Slc44a4, Choline transporter-like protein 4, Mus musculus

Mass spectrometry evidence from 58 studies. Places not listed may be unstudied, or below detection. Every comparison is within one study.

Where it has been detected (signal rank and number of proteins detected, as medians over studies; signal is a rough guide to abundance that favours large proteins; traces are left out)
* feces (microbial community with Mus musculus)  no. 100 of 430 (2 studies, 32 to 180)
* feces (Mus musculus with microbial community)  no. 110 of 170 (1 study)
* intestinal epithelial cells  no. 940 of 7300 (1 study)
* small intestine epithelium  no. 770 of 4200 (2 studies, 650 to 900)
* intestine  no. 1400 of 7800 (2 studies, 900 to 1900)
* urine  no. 440 of 640 (1 study)
* jejunum  no. 1300 of 5400 (3 studies, 680 to 2300)
* saliva  no. 990 of 2700 (1 study)
* colon epithelial cells  no. 1600 of 5800 (4 studies, 1500 to 3500)
* colon epithelium (Mus musculus with Citrobacter rodentium)  no. 1700 of 6300 (1 study)
* ileum  no. 1800 of 6100 (1 study)
* kidney tubules  no. 1900 of 6100 (2 studies, 1300 to 2500)
* cecal contents (microbial community with Mus musculus)  no. 1200 of 1800 (1 study)
* proximal colon  no. 2100 of 5900 (1 study)
* distal colon  no. 2100 of 6000 (1 study)
* blastocyst  no. 1900 of 4400 (3 studies, 1500 to 2200)
* glomerulus  no. 2500 of 7200 (2 studies)
* kidney  no. 2400 of 5900 (14 studies, middle half 1600 to 2800)
* small intestine  no. 2600 of 6900 (1 study)
* intestinal organoids  no. 2400 of 5300 (2 studies, 1900 to 2800)
* gastric epithelial cells  no. 2200 of 4400 (1 study)
* cecum  no. 2300 of 4200 (1 study)
* submandibular gland  no. 2200 of 3600 (1 study)
* prostate  no. 2000 of 3100 (2 studies, 2000 to 2100)
* colon  no. 3000 of 6100 (6 studies, 1700 to 4500)
* kidney glomerulus  no. 3800 of 8800 (1 study)
* sublingual gland  no. 2700 of 3900 (1 study)
* stomach  no. 4600 of 8000 (2 studies, 3300 to 5800)
* liver  no. 4900 of 8100 (2 studies, 3400 to 6300)
* lung  no. 6500 of 9700 (1 study)
* brain  no. 6800 of 11000 (1 study)

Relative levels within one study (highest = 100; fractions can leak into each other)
* kidney 100, brain 5, liver 4
* blastocyst 100
* kidney 100, liver 19, brain 16

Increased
* blastocyst vs full-grown oocyte, in blastocysts from C57BL/6J female x PWK/PhJ male mice, cultured in vitro from 8-cell embryos vs full-grown oocytes of C57BL/6J female mice: quantified only in Blastocyst (n=2)
* epithelial Dhps deletion vs floxed control, both infected with Citrobacter rodentium, in isolated colonic epithelial cells of mice: 2.3x (n=3)
* wild-type C. rodentium-attached cells (6 dpi) vs uninfected, in EpCAM+ colonic epithelial cells sorted from distal colon of C57BL/6 mice: 1.7x (n=3)
* CRM12 C. rodentium-attached cells (6 dpi) vs uninfected, in EpCAM+ colonic epithelial cells sorted from distal colon of C57BL/6 mice: 1.4x (n=3)
* 2'-fucosyllactose supplementation vs none, both on a high-fat diet, in faeces of mice: 1.6x (n=9)
* differentiated enterocyte-like state (Wnt inhibition with IWP-2) vs crypt-like state (Wnt stimulation with CHIR99021), in mini-gut organoids grown from mouse Lgr5+ intestinal stem cells in Matrigel: 2.1x (n=3)
* differentiated (Wnt inhibition, IWP-2) vs crypt-like (Wnt stimulation, CHIR99021), in mini-gut organoids grown in Matrigel from mouse Lgr5+ intestinal stem cells: 2.1x (n=3)
* 4-OHT-induced Cdk8 deletion (Cdk8/19 knockout) vs ethanol vehicle, in small intestinal organoids from VillinCreER T2 Cdk8 flox/flox Cdk19 knockout mice: 1.5x (n=3)
* 4 weeks vs 1 week of age, in kidney of C57BL/6J mice: 2.2x (n=10)
* Pax6+/- mutant vs Pax6+/+ control, basal tears, in tears of adult female mice: 1.8x (n=5)

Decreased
* L-carnitine vs none, both under mTOR inhibitor for 2 days, in single pre-implantation mouse embryos: 2.8x (n=5)
* FOXO inhibitor vs none, both under mTOR inhibitor for 2 days, in single pre-implantation mouse embryos: 2.8x (n=5)
* FOXO inhibitor vs none, both under mTOR inhibitor for 5 days, in single pre-implantation mouse embryos: 4.9x (n=4)

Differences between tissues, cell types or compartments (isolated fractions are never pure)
* MoVes vs small EVs, in extracellular vesicles from mouse 4T1 breast cancer cells: 2.9x lower (n=3)
* villi vs crypts, both pair-fed, in Mus musculus: 4.8x higher (n=7)
* kidney vs brain, in Mus musculus: 20x higher (n=2)
* kidney vs brain, in Mus musculus: 6x higher (n=2)
* Lgr5-high cells vs Lgr5-low cells, in Mus musculus: 2x lower (n=12)
* epithelial cell-enriched fraction vs whole jejunum tissue, in Mus musculus: 2x higher (n=9)